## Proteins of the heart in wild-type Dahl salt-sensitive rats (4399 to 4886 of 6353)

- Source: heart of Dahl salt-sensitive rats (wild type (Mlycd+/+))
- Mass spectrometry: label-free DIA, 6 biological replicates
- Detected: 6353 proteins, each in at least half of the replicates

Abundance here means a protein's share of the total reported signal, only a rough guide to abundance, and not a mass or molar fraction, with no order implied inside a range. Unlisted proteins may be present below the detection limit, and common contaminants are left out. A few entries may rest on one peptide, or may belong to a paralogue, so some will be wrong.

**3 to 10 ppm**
- 6430548M08Rikl
- A0A8I5Y7P7 Immunoglobulin V-set domain-containing protein
- A0A8I5ZU41 Alpha-amylase
- A0A8I5ZZN6 E3 ubiquitin-protein ligase
- A0A8I6AE14 peptidylprolyl isomerase
- Abhd1
- Aebp1
- Aifm2
- Alcam
- Aldh18a1
- Ankrd46
- Ap3m2
- Arap1
- Arl2
- Armh3
- Atg5
- Atg9a
- Atp6v1f
- Aup1
- B2RZD0 Mitochondrial ribosomal protein 63
- Bad
- Bag1
- Bmpr2
- Brd2
- Card6
- Ccdc12
- Ccdc9
- Cdadc1
- Cdc73
- Cdk11b
- Cdk17
- Ces1dl1
- Cfap298
- Chtopl1
- Cnot4
- Cog7
- Commd2
- Commd7
- Coq8b
- Corin
- Cpne1
- Creg1
- Cyfip2
- D4A746 GDP-mannose pyrophosphorylase B
- Dcbld2
- Ddhd2
- Dhtkd1
- Dhx16
- Dkk3
- Dmpk
- Dmxl1
- Dnmbp
- Dock9
- Elmo1
- Eloa
- Exoc1
- Exosc8
- Fam120b
- Fbxo30
- Fbxw17
- Fnta
- Gabpa
- Gak
- Gatd1
- Gm2a
- Golga1
- Gsta6
- Gtf2b
- Hbe2
- Hgfac
- Hsd17b11
- Ints7
- Irf2bp2
- Itch
- Jpt1
- Kcmf1
- Kcnj11
- Kif2a
- Klhdc4
- Lnx2
- Lrig1
- Lrrc25
- Lrrfip1
- Lsm1
- Lsm14a
- Map4k5
- Max
- Mblac2
- Mcl1
- Mcm3
- Micu1
- Micu3
- Mideas
- Mre11
- Mst1
- Mta3
- Mtg1
- Mtss1
- Mustn1
- Mxra8
- Nagk
- Neo1
- Nhlrc1
- Nod1
- Nub1
- Oas1a
- Pafah1b3
- Pak4
- Papola
- Paxx
- Pcolce
- Pde4d
- Pdgfrb
- Pdss2
- Pdxdc1
- Phgdh
- Pkn2
- Plpp6
- Plxnb1
- Ppp1r13b
- Ppp1r14a
- Ppp3cb
- Prr12
- Ptar1
- Ptpn1
- Pycr2
- Q505I4 UPF0235 protein C15orf40 homolog
- Q9JMB3 Erythrocyte membrane protein band 4.1-like 3
- Qng1
- Qrich1
- Rab27a
- Rab3gap1
- Rab3ip
- Rasa1
- Retreg1
- Rnf40
- Rprd2
- Rrp15
- Rxrg
- Sbf1
- Sbf2
- Scfd2
- Scn7a
- Sdf4
- Setd3
- Sgpl1
- Sike1
- Slc4a1ap
- Slc9a1
- Slu7
- Smad1
- Smpd1
- Snca
- Snx7
- Sort1
- Srgap2
- Srp14
- St3gal5
- Stk10
- Stk24
- Stradb
- Stx5
- Tafazzin
- Taok1
- Tfb1m
- Tmem205
- Tmf1
- Tor1aip2
- Tor3a
- Tpbg
- Tpd52
- Trappc2b
- Tspan7
- Ttyh3
- Txndc15
- Txnip
- Ube4b
- Ugt1a1
- Vac14
- Vps37c
- Wdr12
- Wdr81
- Wdsub1
- Wwp1
- Ybx3
- Ythdf2
- Zc3h15
- Zfr
- Zfyve16
- Zfyve19

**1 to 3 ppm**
gene or accession	protein
A0A0G2JTW1	Ras-related protein Rap-2
A0A0G2JY80	Transducin (Beta)-like 1 X-linked (Predicted)
A0A8I5ZJF5	Kruppel-like factor 13
A0A8I5ZKD4	NHL repeat containing 3
A0A8I5ZKM4	PHD finger protein 24
A0A8I5ZMG5	Chromobox 8
A0A8I5ZN60	Ig-like domain-containing protein
A0A8I5ZTK7	Ig-like domain-containing protein
A0A8I5ZXX6	Phospholipid-transporting ATPase
A0A8I6AHX1	4-hydroxy-2-oxoglutarate aldolase, mitochondrial
A0A8I6AI27	Ig-like domain-containing protein
A0A8I6AIE9	Zinc finger protein 511
A0A8I6AQL1	Integrin beta
A0A8I6AUZ6	Retinoic acid receptor responder protein 2
A0A8I6G2U9	SH3 and PX domains 2A
A3KNA0	RNA helicase aquarius
Abhd4	Abhydrolase domain containing 4, N-acyl phospholipase B
Abl2	Tyrosine-protein kinase
Acbd4	Acyl-CoA-binding domain-containing protein 4
Ag2	Uncharacterized protein C11orf96 homolog
Ahctf1	AT hook containing transcription factor 1
Akap11	A-kinase anchor protein 11
Alox5	Polyunsaturated fatty acid 5-lipoxygenase
Amt	Aminomethyltransferase
Ankfy1	Ankyrin repeat and FYVE domain containing 1
Ankrd17	Ankyrin repeat domain 17
Ankrd28	Ankyrin repeat domain 28
Apbb2	Amyloid beta precursor protein binding family B member 2
Aplp2	Amyloid beta precursor like protein 2
Arfgef1	Brefeldin A-inhibited guanine nucleotide-exchange protein 1
Arhgap10	Rho GTPase activating protein 10
Arhgap23	Rho GTPase activating protein 23
Arhgap35	Rho GTPase-activating protein 35
Arhgef6	Rho guanine nucleotide exchange factor 6
Arid1b	AT-rich interaction domain 1B
Asb14	Ankyrin repeat and SOCS box protein 14
Atp5mc1	ATP synthase F(0) complex subunit C1, mitochondrial
Atxn3	Ataxin-3
B0K034	D-aminoacyl-tRNA deacylase
B1WC56	Ribonucloprotein
B2RZ68	DDB1 and CUL4 associated factor 7
B4galnt3	Beta-1,4-N-acetylgalactosaminyltransferase
B4galt4	Beta-1,4-galactosyltransferase 4
B5DF48	tRNA 4-demethylwyosine synthase (AdoMet-dependent)
B5DFL6	CKLF-like MARVEL transmembrane domain containing 3
Bin1	Myc box-dependent-interacting protein 1
Bloc1s6	Biogenesis of lysosome-related organelles complex 1 subunit 6
C10h5orf15	Similar to HTGN29 protein
C5h1orf50	Similar to chromosome 1 open reading frame 50
Camlg	Guided entry of tail-anchored proteins factor CAMLG
Casp8	Caspase-8
Castor1	Cytosolic arginine sensor for mTORC1 subunit 1
Casz1	Castor zinc finger 1
Cbfb	Core-binding factor subunit beta
Ccdc80	Coiled-coil domain-containing protein 80
Ccdc86	Coiled-coil domain-containing protein 86
Ccz1	CCZ1 homolog B, vacuolar protein trafficking and biogenesis associated
Cdc42bpa	Serine/threonine-protein kinase MRCK alpha
Cenpe	Centromere protein E
Cfd	Complement factor D
Cgref1	Cell growth regulator with EF hand domain protein 1
Chid1	Chitinase domain-containing protein 1
Chl1	Cell adhesion molecule L1-like
Chuk	IkappaB kinase
Cic	Capicua transcriptional repressor
Cog3	Conserved oligomeric Golgi complex subunit 3
Cpe	Carboxypeptidase E
Cpeb2	Cytoplasmic polyadenylation element binding protein 2
Cpsf3	Cleavage and polyadenylation specific factor 3
Crmp1	Dihydropyrimidinase-related protein 1
Crnkl1	Crooked neck-like protein 1
Csnk1d	Casein kinase I isoform delta
Ctdsp1	protein-serine/threonine phosphatase
Ctif	CBP80/20-dependent translation initiation factor
Ctnnbip1	Catenin, beta-interacting protein 1
Cuedc1	CUE domain containing 1
Cwc27	Spliceosome-associated protein CWC27 homolog
Cyp4b1	Cytochrome P450 4B1
D3ZD27	[heparan sulfate]-glucosamine N-sulfotransferase
D3ZKQ0	Nudix (Nucleoside diphosphate linked moiety X)-type motif 15 (Predicted)
D3ZNK1	Metaxin
D3ZTJ7	F-box and leucine-rich repeat protein 11 (Predicted)
D4A8F3	Dual specificity phosphatase 19
Dapk3	Death-associated protein kinase 3
Dcp1a	5'-(N(7)-methylguanosine 5'-triphospho)-[mRNA] hydrolase
Dcun1d1	DCN1-like protein
Decr2	Peroxisomal 2,4-dienoyl-CoA reductase [(3E)-enoyl-CoA-producing]
Dera	deoxyribose-phosphate aldolase
Dnajc16	DnaJ homolog subfamily C member 16
Dpagt1	UDP-N-acetylglucosamine--dolichyl-phosphate N-acetylglucosaminephosphotransferase
Dr1	Protein Dr1
Dvl1	Segment polarity protein dishevelled homolog DVL-1
Dym	Dymeclin
Dyrk1a	Dual specificity tyrosine-phosphorylation-regulated kinase 1A
Dyrk1b	dual-specificity kinase
Ehbp1	EH domain binding protein 1
Eipr1	EARP and GARP complex-interacting protein 1
Enpp4	Ectonucleotide pyrophosphatase/phosphodiesterase 4
Entpd5	Ectonucleoside triphosphate diphosphohydrolase 5
Fads6	Fatty acid desaturase 6
Fbxl20	F-box/LRR-repeat protein 20
Fcer1g	High affinity immunoglobulin epsilon receptor subunit gamma
Fcho2	F-BAR domain only protein 2
Fmr1	Fragile X messenger ribonucleoprotein 1
Fstl1	Follistatin-related protein 1
G3V641	NAD-dependent protein lipoamidase sirtuin-4, mitochondrial
Galnt1	Polypeptide N-acetylgalactosaminyltransferase 1
Garin5a	Family with sequence similarity 71, member E1
Gfpt1	Glutamine--fructose-6-phosphate aminotransferase [isomerizing] 1
Gmds	GDP-mannose 4,6-dehydratase
Gosr2	Golgi SNAP receptor complex member 2
Gpatch1	G patch domain containing 1
Gpatch11	G patch domain-containing protein 11
Gpkow	G patch domain and KOW motifs
Gprc5b	G protein-coupled receptor, class C, group 5, member B
Gsdmd	Gasdermin D
Gsdmdl1	Gasdermin domain containing protein RGD1359449
Gtf2f2	General transcription factor IIF subunit 2
Gtpbp4	GTP-binding protein 4
H6pd	Hexose-6-phosphate dehydrogenase (Glucose 1-dehydrogenase) (Predicted), isoform CRA_b
Hacd3	Very-long-chain (3R)-3-hydroxyacyl-CoA dehydratase
Hdac3	Histone deacetylase 3
Heatr3	HEAT repeat containing 3
Hectd3	HECT domain E3 ubiquitin protein ligase 3
Hectd4	HECT domain E3 ubiquitin protein ligase 4
Hmgn2	Non-histone chromosomal protein HMG-17
Hmgn5	High mobility group nucleosome-binding domain-containing protein 5
Hnrnpa1-ps20	RRM domain-containing protein
Hspa12a	Heat shock protein family A (Hsp70) member 12A
Hspa13	Heat shock 70 kDa protein 13
Hspa1l	Heat shock 70 kDa protein 1-like
Igsf1	Immunoglobulin superfamily member 1
Ikbkb	Inhibitor of nuclear factor kappa-B kinase subunit beta
Ilkap	Integrin-linked kinase-associated serine/threonine phosphatase 2C
Immp2l	Mitochondrial inner membrane protease subunit
Impact	Protein IMPACT
Ints4	Integrator complex subunit 4
Ints9	Integrator complex subunit 9
Iqsec2	IQ motif and Sec7 domain ArfGEF 2
Irgm	Immunity-related GTPase family M protein
Itga9	Integrin subunit alpha 9
Itpkb	Inositol-trisphosphate 3-kinase B
Josd2	ubiquitinyl hydrolase 1
Kcnd2	A-type voltage-gated potassium channel KCND2
Klhl22	Kelch-like protein 22
Leng1	Leukocyte receptor cluster (LRC) member 1 (Predicted)
Lipa	Lysosomal acid lipase/cholesteryl ester hydrolase
LOC134479940	Predicted gene, 55359
Lonp2	Lon protease homolog 2, peroxisomal
Lrmda	Leucine rich melanocyte differentiation associated
Lrrc4b	Leucine-rich repeat-containing protein 4B
Lrrc57	Leucine-rich repeat-containing protein 57
Lzts2/Lzts1	Leucine zipper putative tumor suppressor 2
Maea	E3 ubiquitin-protein transferase MAEA
Man1c1	alpha-1,2-Mannosidase
Marchf5	Membrane associated ring-CH-type finger 5
Mast2	non-specific serine/threonine protein kinase
Mcf2l	Guanine nucleotide exchange factor DBS
Med19	Mediator of RNA polymerase II transcription subunit 19
Mettl22	Methyltransferase like 22
Mfap1a	Microfibrillar-associated protein 1A
Mgam	Maltase-glucoamylase
Mical1	[F-actin]-monooxygenase MICAL1
Morc3	MORC family CW-type zinc finger 3
Mpped2	Metallophosphoesterase MPPED2
Mthfd2l	Bifunctional methylenetetrahydrofolate dehydrogenase/cyclohydrolase 2, mitochondrial
Mtmr1	Phosphatidylinositol-3,5-bisphosphate 3-phosphatase
Mtmr12	Myotubularin-related protein 12
Mvb12a	Multivesicular body subunit 12A
Mvb12b	Multivesicular body subunit 12B
Mycbp2	RCR-type E3 ubiquitin transferase
Myl1	Myosin light chain 1/3, skeletal muscle isoform
Ncbp3	Nuclear cap-binding protein subunit 3
Ncor2	Nuclear receptor co-repressor 2
Nedd1	NEDD1 gamma-tubulin ring complex targeting factor
Nefl	Neurofilament light polypeptide
Nfatc2ip	NFATC2-interacting protein
Nkap	NF-kappa-B-activating protein
Nop2	NOP2 nucleolar protein
Nop9	NOP9 nucleolar protein
Nova1	RNA-binding protein Nova-1
Nova2	NOVA alternative splicing regulator 2
Npc1	NPC intracellular cholesterol transporter 1
Nppa	Natriuretic peptides A
Npr3	Atrial natriuretic peptide receptor 3
Nudcd1	NudC domain-containing protein 1
Nudt12	NAD-capped RNA hydrolase NUDT12
Osbp2	Oxysterol-binding protein
P3h1	Prolyl 3-hydroxylase 1
Pabpc1l2b	Poly(A) binding protein, cytoplasmic 1-like 2A
Pafah2	Platelet-activating factor acetylhydrolase 2, cytoplasmic
Pard3	Partitioning defective 3 homolog
Parp10	Poly [ADP-ribose] polymerase
Parp9	Poly (ADP-ribose) polymerase family, member 9
Pbrm1	Polybromo 1
Pcdh12	Protocadherin 12
Pcif1	Phosphorylated CTD interacting factor 1
Pcsk1n	ProSAAS
Pde4b	3',5'-cyclic-AMP phosphodiesterase 4B
Pex1	Peroxisomal ATPase PEX1
Pex5	Peroxisomal targeting signal 1 receptor
Pex6	Peroxisomal ATPase PEX6
Phkg1	Phosphorylase b kinase gamma catalytic chain, skeletal muscle/heart isoform
Phlpp2	PH domain and leucine rich repeat protein phosphatase 2
Pigs	GPI-anchor transamidase component PIGS
Pik3c2a	Phosphatidylinositol 3-kinase, C2 domain containing, alpha polypeptide (Predicted), isoform CRA_a
Pikfyve	1-phosphatidylinositol-3-phosphate 5-kinase
Plcb1	1-phosphatidylinositol 4,5-bisphosphate phosphodiesterase beta-1
Pltp	Phospholipid transfer protein
Polr2i	DNA-directed RNA polymerase subunit
Pomgnt2	Protein O-linked-mannose beta-1,4-N-acetylglucosaminyltransferase 2
Ppp2r5b	Serine/threonine-protein phosphatase 2A 56 kDa regulatory subunit beta isoform
Prdm16	PR/SET domain 16
Prmt1	Protein arginine N-methyltransferase 1
Prss23	Serine protease 23
Psmg4	Proteasome assembly chaperone 4
Ptbp3	Polypyrimidine tract-binding protein 3
Ptges3	Prostaglandin E synthase 3
Pum3	Pumilio homolog 3
Q4V794	Similar to DNA segment, Chr 8, ERATO Doi 531, expressed, isoform CRA_c
Q5M890	Apolipoprotein N
Q5PPI6	Mitochondrial genome maintenance exonuclease 1
Q5XIP2	GPI-anchor transamidase
Q6AYA7	riboflavin kinase
Q6YDN8	
Rabgef1	RAB guanine nucleotide exchange factor (GEF) 1 (Predicted), isoform CRA_b
Raf1	RAF proto-oncogene serine/threonine-protein kinase
Rbbp5	RB binding protein 5, histone lysine methyltransferase complex subunit
Rbm10	RNA-binding protein 10
Rbx1	cullin-RING-type E3 NEDD8 transferase
Rer1	Protein RER1
Rnf20	E3 ubiquitin protein ligase
Rnf207	RING finger protein 207
Rrm2b	Ribonucleotide reductase M2 B (TP53 inducible) (Predicted)
Rusf1	RUS family member 1
Scoc	Short coiled-coil protein
Sel1l	Protein sel-1 homolog 1
Senp3	SUMO specific peptidase 3
Senp8	Sentrin-specific protease 8
Sf3b5	Splicing factor 3B subunit 5
Sh2b1	SH2B adapter protein 1
Shb	SH2 domain containing adaptor protein B
Shmt1	Serine hydroxymethyltransferase
Slc25a1	Tricarboxylate transport protein, mitochondrial
Slc25a44	Solute carrier family 25, member 44
Slc29a1	Equilibrative nucleoside transporter 1
Slc38a2	Sodium-coupled neutral amino acid symporter 2
Slc39a10	Solute carrier family 39 (Zinc transporter), member 10 (Predicted), isoform CRA_a
Slc6a17	Sodium-dependent neutral amino acid transporter SLC6A17
Slc9a6	Sodium/hydrogen exchanger 6
Smc4	Structural maintenance of chromosomes protein
Smchd1	Structural maintenance of chromosomes flexible hinge domain containing 1
Smpd4	Sphingomyelin phosphodiesterase 4
Snapin	SNARE-associated protein Snapin
Sos1	SOS Ras/Rac guanine nucleotide exchange factor 1
Sp1	Transcription factor Sp1
Spns1	Protein spinster homolog 1
Sptlc1	Serine palmitoyltransferase 1
Ssrp1	FACT complex subunit SSRP1
Stag1	Cohesin subunit SA
Stard5	Similar to StAR-related protein 1-4E (Predicted), isoform CRA_a
Stx6	Syntaxin-6
Ten1	RCG35178, isoform CRA_a
Tgfbr3	Transforming growth factor beta receptor type 3
Thoc5	THO complex subunit 5 homolog
Thsd4	Thrombospondin type 1 domain containing 4
Tie1	receptor protein-tyrosine kinase
Tmed2	Transmembrane emp24 domain-containing protein 2
Tmed5	Transmembrane emp24 domain-containing protein 5
Tmem132a	Transmembrane protein 132A
Tmem209	Transmembrane protein 209
Tmem214	Transmembrane protein 214
Tmem223	Transmembrane protein 223
Tmem87a	Transmembrane protein 87A
Tnfaip1	BTB/POZ domain-containing adapter for CUL3-mediated RhoA degradation protein 2
Tnrc6b	Trinucleotide repeat containing adaptor 6B
Tpk1	Thiamine pyrophosphokinase
Tram1	Translocating chain-associated membrane protein 1
Trim32	Tripartite motif protein 32
Tshz3	Teashirt homolog 3
Tspan14	Tetraspanin
Tsr1	TSR1, ribosome maturation factor
Tut7	RNA uridylyltransferase
Tyw5	tRNA-yW synthesizing protein 5
Uba7	E1 ubiquitin-activating enzyme
Ube2g1	Ubiquitin-conjugating enzyme E2 G1
Upf3b	UPF3 regulator of nonsense transcripts homolog B (Yeast) (Predicted)
Usp39	Ubiquitin specific peptidase 39
Vipas39	Spermatogenesis-defective protein 39 homolog
Was	Wiskott-Aldrich syndrome
Wdr13	WD repeat-containing protein 13
Wtap	Pre-mRNA-splicing regulator WTAP
Xrn1	5'-3' exoribonuclease 1
Zc3hc1	Zc3hc1 protein
Zfand3	AN1-type zinc finger protein 3
Zfp512b	Zinc finger protein 512B
Zgpat	Zinc finger CCCH-type with G patch domain-containing protein
Zwint	Outer kinetochore KNL1 complex subunit ZWINT